Title: CCT2 – Chaperonin containing TCP1 subunit 2 in Chlorocebus sabaeus

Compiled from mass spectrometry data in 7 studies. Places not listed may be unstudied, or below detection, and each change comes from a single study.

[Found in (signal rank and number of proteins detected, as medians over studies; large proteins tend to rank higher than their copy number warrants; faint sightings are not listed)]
• Vero E6 cells (Chlorocebus sabaeus with Severe acute respiratory syndrome coronavirus 2) [rank 64 of 2900 (6 studies, 40 to 130)]
• COS-7 cells [rank 140 of 7900 (1 study)]
• Vero E6 cells [rank 180 of 5100 (2 studies, 150 to 220)]